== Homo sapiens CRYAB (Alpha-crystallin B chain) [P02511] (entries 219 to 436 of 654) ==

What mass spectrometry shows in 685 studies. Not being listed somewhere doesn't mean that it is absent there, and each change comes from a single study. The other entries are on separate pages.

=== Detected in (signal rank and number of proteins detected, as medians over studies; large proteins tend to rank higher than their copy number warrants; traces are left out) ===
- differentiated neural progenitor cells [rank 1000 of 5900 (1 study)]
- cardiac fibroblasts [rank 740 of 3200 (2 studies, 93 to 1400)]
- bronchial epithelial cells (Homo sapiens with Severe acute respiratory syndrome coronavirus 2) [rank 970 of 5400 (1 study)]
- inner foreskin [rank 320 of 580 (1 study)]
- skull [rank 880 of 4200 (2 studies, 680 to 1100)]
- WI-38 cells [rank 680 of 2500 (1 study)]
- lung [rank 760 of 3100 (9 studies, middle half 560 to 920)]
- bone marrow stromal cells [rank 730 of 2800 (2 studies, 64 to 1400)]
- U2OS cells [rank 1100 of 5900 (14 studies, middle half 560 to 1400)]
- outer foreskin [rank 340 of 600 (1 study)]
- placental villi (Homo sapiens with Zika virus) [rank 790 of 3200 (1 study)]
- MEL202 R625G-DEG cells [rank 1200 of 7900 (1 study)]
- medulla-derived Silk-Ovarioids [rank 340 of 580 (1 study)]
- epidermis of skin equivalent [rank 870 of 3700 (1 study)]
- SW1710 cells [rank 720 of 2500 (1 study)]
- aqueous humor [rank 430 of 890 (4 studies, 140 to 1300)]
- myospheres [rank 730 of 2500 (1 study)]
- chorionic villus [rank 390 of 680 (1 study)]
- pelvis [rank 1100 of 5400 (1 study)]
- KGN cells [rank 970 of 4200 (2 studies, 340 to 1600)]
- cortical organoids [rank 1000 of 4800 (3 studies, 1000 to 1700)]
- pancreatic neuroendocrine neoplasm [rank 1200 of 7000 (1 study)]
- iPSC-derived cardiac cells [rank 1200 of 6800 (1 study)]
- urine [rank 720 of 2200 (5 studies, 690 to 1100)]
- valve interstitial cells [rank 1300 of 7600 (1 study)]
- fibroblasts [rank 1100 of 4700 (5 studies, 210 to 3200)]
- foreskin fibroblasts [rank 840 of 3000 (3 studies, 400 to 1900)]
- tumor [rank 1200 of 6200 (1 study)]
- rectal cancer [rank 980 of 4000 (1 study)]
- midbrain organoids [rank 1200 of 6300 (1 study)]
- tear fluid and conjunctival cells [rank 520 of 1100 (1 study)]
- mesangial cells [rank 1300 of 6800 (1 study)]
- bone marrow mesenchymal progenitor cells [rank 940 of 3500 (1 study)]
- lymph node [rank 720 of 2000 (1 study)]
- HK-2 cells [rank 1100 of 4600 (2 studies, 360 to 1800)]
- nasal mucosa [rank 1000 of 4000 (1 study)]
- MRC-5 cells (Homo sapiens with Simian adenovirus Y25 with Severe acute respiratory syndrome coronavirus 2) [rank 1200 of 5900 (1 study)]
- Tig120 fibroblasts [rank 960 of 3500 (1 study)]
- intervertebral disc (Homo sapiens with Mycobacterium tuberculosis) [rank 610 of 1400 (1 study)]
- HFFF2 cells [rank 1300 of 6700 (1 study)]
- ovarian tumor [rank 1400 of 7300 (3 studies, 300 to 3700)]
- brainstem organoids [rank 910 of 3000 (1 study)]
- exocrine pancreas parenchyma [rank 1300 of 5900 (1 study)]
- esophagus [rank 880 of 2800 (6 studies, 320 to 2600)]
- dermal interstitial fluid [rank 600 of 1300 (1 study)]
- MRC-5 cells [rank 1300 of 5900 (1 study)]
- adrenal gland [rank 1300 of 6300 (3 studies, 460 to 2000)]
- cerebrospinal fluid [rank 530 of 1000 (3 studies, 500 to 690)]
- oral squamous cell carcinoma tissue [rank 700 of 1700 (1 study)]
- pelvis bone marrow [rank 1300 of 5500 (1 study)]
- pancreatic tumor [rank 1200 of 5100 (4 studies, 1000 to 1600)]
- breast tumor [rank 950 of 2900 (5 studies, 260 to 3200)]
- Huh7 xenograft tumor (Homo sapiens with Mus musculus) [rank 1200 of 4400 (1 study)]
- cancer-associated fibroblasts [rank 1500 of 6700 (2 studies, 610 to 2300)]
- intestine [rank 890 of 2400 (2 studies, 520 to 1300)]
- OVCAR-3 cells [rank 1600 of 7300 (3 studies, 280 to 4200)]
- keratinocytes [rank 1200 of 4400 (2 studies, 660 to 1800)]
- colorectal tumor [rank 1100 of 3600 (4 studies, 670 to 2100)]
- exocrine pancreas [rank 1400 of 5800 (2 studies, 530 to 2300)]
- gastric tumor stroma [rank 740 of 1500 (1 study)]
- osteosarcoma cells [rank 1600 of 7100 (1 study)]
- HFF-1 cells (Homo sapiens with Human betaherpesvirus 5) [rank 1400 of 5100 (1 study)]
- bile duct [rank 1100 of 2800 (2 studies, 550 to 1600)]
- LNCaP cells [rank 1600 of 6400 (2 studies, 1600 to 1700)]
- thrombus [rank 980 of 2300 (1 study)]
- bone marrow stromal stem cells [rank 1300 of 3700 (1 study)]
- SK-OV-3 cells [rank 1400 of 4400 (4 studies, 1000 to 1900)]
- PANC-1 and stellate cell co-culture [rank 1000 of 2200 (1 study)]
- astrocytes (Homo sapiens with Severe acute respiratory syndrome coronavirus 2) [rank 1600 of 5600 (1 study)]
- pheochromocytoma cells [rank 1300 of 3600 (1 study)]
- menstrual blood-derived mesenchymal stem cells [rank 780 of 1300 (1 study)]
- OVSAHO cells [rank 1500 of 5000 (1 study)]
- mural thrombus [rank 920 of 1700 (1 study)]
- jejunal mucosa [rank 1800 of 6400 (1 study)]
- astrocytes (Homo sapiens with Human immunodeficiency virus 1 with Severe acute respiratory syndrome coronavirus 2) [rank 1700 of 5600 (1 study)]
- dental plaque (microbial community with Homo sapiens) [rank 1100 of 2500 (1 study)]
- tonsil [rank 1400 of 3600 (2 studies, 430 to 2400)]
- duodenum [rank 900 of 1500 (1 study)]
- HCA2 fibroblasts [rank 1000 of 2000 (1 study)]
- iPSC-derived cardioids [rank 1600 of 4600 (1 study)]
- mature scar [rank 900 of 1400 (1 study)]
- choroid plexus organoids [rank 1900 of 6300 (1 study)]
- 22Rv1 cells [rank 1800 of 5800 (2 studies, 1100 to 2500)]
- iPSC-derived myoblasts [rank 1800 of 5700 (1 study)]
- bone marrow mesenchymal stem cells [rank 1500 of 4000 (1 study)]
- fibroblastic foci [rank 1300 of 2700 (1 study)]
- esophageal epithelium [rank 1300 of 2500 (1 study)]
- HepaRG cells [rank 1200 of 2400 (1 study)]
- cerebral organoids [rank 2000 of 6100 (5 studies, 390 to 5100)]
- NIH:OVCAR-3 cells [rank 1800 of 4900 (1 study)]
- liver spheroids [rank 2000 of 5900 (1 study)]
- MDA-MB-468 cells [rank 1900 of 5400 (4 studies, 760 to 4200)]
- SGBS preadipocytes [rank 1300 of 2600 (1 study)]
- dental pulp stem cells [rank 1800 of 4400 (1 study)]
- ileum [rank 1600 of 3500 (1 study)]
- HCC1937 cells [rank 1700 of 4100 (1 study)]
- Huh7 cells (Homo sapiens with Severe acute respiratory syndrome coronavirus 2) [rank 1800 of 4200 (1 study)]
- HFFF2 cells (Homo sapiens with Human betaherpesvirus 5) [rank 2300 of 6800 (1 study)]
- pancreatic duct-like organoids [rank 2000 of 5200 (2 studies, 1100 to 2900)]
- BJ fibroblasts [rank 1400 of 2500 (1 study)]
- granulosa cells [rank 2100 of 5200 (2 studies, 1900 to 2300)]
- pancreatic islets [rank 2000 of 4700 (3 studies, 1100 to 4200)]
- pancreatic tumor stroma [rank 1300 of 1900 (1 study)]
- liver sinusoidal endothelial cells [rank 2600 of 6800 (1 study)]
- liver endothelial cells [rank 2900 of 8400 (1 study)]
- lung tumor [rank 2000 of 4100 (4 studies, 840 to 2500)]
- pancreas [rank 1900 of 3600 (4 studies, 1400 to 2500)]
- Hs 578T cells [rank 2400 of 5800 (1 study)]
- metastatic tumor [rank 1400 of 2100 (1 study)]
- 2102Ep cells [rank 1800 of 3200 (1 study)]
- liver [rank 2300 of 4700 (12 studies, middle half 1700 to 2600)]
- HFFF-TERT fibroblasts (Homo sapiens with Human betaherpesvirus 5) [rank 2800 of 7000 (2 studies, 2700 to 2900)]
- liver metastasis [rank 2800 of 7000 (1 study)]
- vertebra [rank 2600 of 5700 (1 study)]
- mesenchymal stem cells [rank 2500 of 5100 (2 studies, 890 to 4100)]
- HLE-B3 cells [rank 2400 of 4600 (1 study)]
- testis [rank 2600 of 5700 (1 study)]
- Burkitt lymphoma tumor [rank 2500 of 4900 (1 study)]
- OVCAR-8 cells [rank 2800 of 6300 (2 studies, 1300 to 4400)]
- luminal progenitor cells [rank 2700 of 5800 (1 study)]
- vertebra bone marrow [rank 2700 of 5400 (1 study)]
- HSMM-C3 cells [rank 2400 of 4100 (1 study)]
- A1847 cells [rank 2500 of 4400 (1 study)]
- fibroblasts (Homo sapiens with human cytomegalovirus) [rank 3100 of 6600 (1 study)]
- HUVEC [rank 3100 of 6500 (3 studies, 1600 to 4900)]
- U-87 MG cells [rank 3300 of 7400 (1 study)]
- fibroblasts (Homo sapiens with Murine respirovirus) [rank 3300 of 7300 (1 study)]
- SKOV3-IP1 cells [rank 3100 of 6300 (1 study)]
- GAMG cells [rank 3300 of 6600 (1 study)]
- iPSC-derived dopaminergic neurons [rank 3800 of 8800 (1 study)]
- HFFF-TERT fibroblasts (Homo sapiens with human cytomegalovirus) [rank 3200 of 5800 (1 study)]
- 1BR3-hTERT cells [rank 3800 of 7400 (1 study)]
- LNCaP AI cells [rank 3600 of 6700 (1 study)]
- SK-MEL-2 cells [rank 3900 of 8000 (1 study)]
- telencephalic organoids [rank 3600 of 5900 (1 study)]
- embryonic stem cells [rank 4400 of 9000 (1 study)]
- iPSC-derived midbrain dopaminergic neurons [rank 3900 of 6800 (2 studies, 3700 to 4100)]
- Ewing sarcoma xenograft tumors (Homo sapiens with Mus musculus) [rank 3600 of 5600 (1 study)]
- HAP1 cells [rank 4200 of 7600 (1 study)]
- fibroblasts (Homo sapiens with Human betaherpesvirus 5) [rank 4100 of 6900 (1 study)]
- dermal microvascular endothelial cells [rank 4100 of 6500 (1 study)]
- T47D cells [rank 4300 of 6900 (1 study)]
- HT-1080 cells [rank 4900 of 8900 (1 study)]
- PC-3 cells [rank 4800 of 7500 (2 studies, 4600 to 4900)]
- TIG-3 cells [rank 4500 of 6700 (1 study)]
- embryoid bodies [rank 4800 of 7200 (1 study)]
- transplanted colon organoids [rank 4600 of 6700 (1 study)]
- K562 cells [rank 4800 of 7100 (2 studies, 4500 to 5100)]
- Mast97 cells [rank 5500 of 8700 (1 study)]
- MAST109 cells [rank 5900 of 8700 (1 study)]
- lentoid bodies [rank 6000 of 8700 (1 study)]
- LS180 cells [rank 7100 of 11000 (1 study)]
- Merkel cell carcinoma xenograft tumor (Homo sapiens with Mus musculus) [rank 7100 of 11000 (1 study)]

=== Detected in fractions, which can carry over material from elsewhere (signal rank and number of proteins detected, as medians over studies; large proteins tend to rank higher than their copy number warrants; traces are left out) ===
- brain white matter, myelin [rank 1 of 4600 (1 study)]
- lens, urea-insoluble fraction [rank 1 of 400 (1 study)]
- breast adipose tissue, extracellular vesicles [rank 14 of 2300 (1 study)]
- spinal cord, synaptoneurosomes [rank 26 of 5500 (1 study)]
- cingulate gyrus, sarkosyl-insoluble fraction [rank 18 of 1100 (1 study)]
- brain, sarkosyl-insoluble fraction [rank 28 of 2500 (1 study)]
- brain, extracellular matrix [rank 23 of 1200 (1 study)]
- retina, lysis buffer extract [rank 53 of 4400 (1 study)]
- spinal cord, insoluble fraction [rank 21 of 690 (1 study)]
- retina, RIPA buffer extract [rank 55 of 4600 (1 study)]
- ARPE-19 cells, extracellular vesicles [rank 36 of 1700 (1 study)]
- subventricular zone, extracellular matrix [rank 25 of 700 (1 study)]
- frontal cortex, sarkosyl-insoluble fraction [rank 50 of 2100 (1 study)]
- ARPE-19 cells, early endosomes [rank 58 of 2600 (1 study)]
- cerebral cortex, synaptosomes [rank 34 of 840 (1 study)]
- cerebral cortex, insoluble fraction [rank 45 of 1200 (1 study)]
- ARPE-19 cells, late endosomes [rank 84 of 2400 (1 study)]
- iPSC-derived motor neurons, synaptosomes [rank 100 of 3300 (1 study)]
- hippocampus, extracellular matrix [rank 39 of 500 (1 study)]
- frontal cortex, extracellular matrix [rank 55 of 900 (1 study)]
- cerebral cortex, microvessels [rank 140 of 6100 (1 study)]
- substantia nigra, synaptosomes [rank 76 of 1100 (1 study)]
- angular gyrus, Sarkosyl-soluble fraction [rank 150 of 4000 (1 study)]
- brain microvessels, microvessels [rank 100 of 1600 (1 study)]
- angular gyrus, sarkosyl-insoluble fraction [rank 240 of 7500 (1 study)]
- aorta, anion exchange late peak [rank 98 of 1200 (1 study)]
- cerebral cortex, synaptoneurosomes [rank 220 of 5400 (1 study)]
- retinal pigment epithelium, mitochondria-enriched fraction [rank 200 of 4100 (1 study)]
- hippocampus, RIPA buffer extract [rank 200 of 4200 (1 study)]
- appendix, lysosome-enriched fraction [rank 140 of 2100 (1 study)]
- substantia nigra, neuromelanin granules [rank 140 of 1800 (1 study)]
- brain tumor, extracellular matrix [rank 67 of 340 (1 study)]
- cerebellum, extracellular matrix [rank 74 of 390 (1 study)]
- ASC52telo cells, extracellular vesicles [rank 230 of 3700 (1 study)]
- frontal cortex, aggregate-depleted supernatant [rank 150 of 1500 (1 study)]
- IMR-90 cells, soluble fraction [rank 330 of 7100 (1 study)]
- engineered vascular tissue, ECM-enriched extract (guanidine) [rank 350 of 7800 (1 study)]
- cerebral cortex, sarkosyl-insoluble fraction [rank 170 of 1800 (1 study)]
- parietal cortex, extracellular matrix [rank 96 of 590 (1 study)]
- retina, extracellular vesicles [rank 140 of 1300 (1 study)]
- aorta, heparin cation exchange peak [rank 170 of 1900 (1 study)]
- aorta, whole extract [rank 140 of 1200 (1 study)]
- middle frontal gyrus, membranes [rank 160 of 1700 (1 study)]
- aorta, anion exchange early peak [rank 150 of 1200 (1 study)]
- white matter, extracellular vesicles [rank 260 of 3500 (1 study)]
- frontal cortex, high-speed pellet [rank 170 of 1100 (1 study)]
- omentum, extracellular matrix [rank 140 of 730 (1 study)]
- prefrontal cortex, extracellular matrix [rank 95 of 350 (1 study)]
- myotubes, culture medium [rank 260 of 2500 (1 study)]
- aortic valve, core matrisome extract [rank 150 of 740 (1 study)]
- hippocampus, lysis buffer extract [rank 380 of 4300 (1 study)]
- ascites, extracellular vesicles [rank 230 of 1500 (1 study)]
- IMR-90 cells, insoluble fraction [rank 520 of 7300 (1 study)]
- skeletal muscle, mitochondria-enriched fraction [rank 240 of 1100 (1 study)]
- placenta, extracellular matrix [rank 250 of 1100 (1 study)]
- iPSC-derived astrocytes, extracellular vesicles [rank 460 of 3600 (1 study)]
- iPSC-derived astrocytes, extracellular vesicles (Homo sapiens with JC polyomavirus) [rank 460 of 3600 (1 study)]
- engineered vascular tissue, soluble extract [rank 760 of 8100 (1 study)]
- foreskin fibroblasts, cytoplasm [rank 680 of 5900 (1 study)]
- skin, cellular extract [rank 380 of 1500 (1 study)]
- urine, extracellular vesicles [rank 550 of 2700 (3 studies, 110 to 640)]
- metastatic melanoma tissue, extracellular vesicles [rank 850 of 6000 (1 study)]
- seminal plasma, extracellular vesicles [rank 530 of 2200 (1 study)]
- glioblastoma cells, culture medium [rank 560 of 2300 (1 study)]
- MRC-5 cells, membranes [rank 650 of 2800 (1 study)]